Cavia porcellus Fam192a (Nefa_Nip30_N domain-containing protein)

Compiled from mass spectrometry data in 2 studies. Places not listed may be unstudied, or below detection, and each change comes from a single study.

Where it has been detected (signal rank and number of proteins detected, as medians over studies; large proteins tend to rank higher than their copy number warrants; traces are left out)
* retina; #2800 of 6600 (1 study)
* sclera; #3500 of 6100 (1 study)

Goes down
* aortic constriction plus isoproterenol heart failure vs sham control [left ventricle free wall of guinea pig hearts]: 1.3-fold (n=4)